# Homo sapiens H7C0C1 ATP synthase peripheral stalk subunit OSCP, mitochondrial

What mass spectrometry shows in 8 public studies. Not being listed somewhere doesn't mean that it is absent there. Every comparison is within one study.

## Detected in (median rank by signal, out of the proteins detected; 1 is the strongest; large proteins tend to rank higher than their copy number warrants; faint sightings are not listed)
- KCNR cells | no. 210 of 8700 (1 study)
- MAST109 cells | no. 230 of 8700 (1 study)
- Mast97 cells | no. 250 of 8700 (1 study)
- Caki-1 cells | no. 460 of 2200 (1 study)
- 786-O cells | no. 450 of 1600 (1 study)
- ACH-3P cells | no. 600 of 2600 (1 study)
- RKO cells | no. 4300 of 7400 (1 study)
- U-87 MG cells | no. 4600 of 7400 (1 study)
- HEK293 cells | no. 5000 of 7700 (1 study)
- HaCaT cells | no. 5700 of 8400 (1 study)
- embryonic stem cells | no. 6100 of 8900 (1 study)

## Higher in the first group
- day 7 of neuronal differentiation vs undifferentiated iPSCs — human KOLF2.1J iPSCs differentiated into neurons in culture — 2.2-fold (n=5)
- day 10 of neuronal differentiation vs undifferentiated iPSCs — human KOLF2.1J iPSCs differentiated into neurons in culture — 2.1-fold (n=5)
- day 14 of neuronal differentiation vs undifferentiated iPSCs — human KOLF2.1J iPSCs differentiated into neurons in culture — 2.6-fold (n=5)
- day 21 of neuronal differentiation vs undifferentiated iPSCs — human KOLF2.1J iPSCs differentiated into neurons in culture — 2.7-fold (n=5)
- day 28 of neuronal differentiation vs undifferentiated iPSCs — human KOLF2.1J iPSCs differentiated into neurons in culture — 2.5-fold (n=5)

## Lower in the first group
- embryoid body differentiation vs undifferentiated stem cells — embryoid bodies differentiated from human H9 embryonic stem cells vs human H9 embryonic stem cells — 1.6-fold (n=3)
- embryoid body differentiation vs undifferentiated stem cells — embryoid bodies differentiated from human HS980 embryonic stem cells vs human HS980 embryonic stem cells — 1.6-fold (n=3)
- day 7 of differentiation vs day 0 iPSCs — human Ff-I01 iPSCs differentiated into hepatocyte-like cells in 2D culture — 2-fold (n=3)
- day 9 of differentiation vs day 0 iPSCs — human Ff-I01 iPSCs differentiated into hepatocyte-like cells in 2D culture — 1.8-fold (n=3)
- day 11 of differentiation vs day 0 iPSCs — human Ff-I01 iPSCs differentiated into hepatocyte-like cells in 2D culture — 3.5-fold (n=3)
- day 13 of differentiation vs day 0 iPSCs — human Ff-I01 iPSCs differentiated into hepatocyte-like cells in 2D culture — 3.1-fold (n=3)
- day 21 of differentiation vs day 0 iPSCs — human Ff-I01 iPSCs differentiated into hepatocyte-like cells in 2D culture — 3.5-fold (n=3)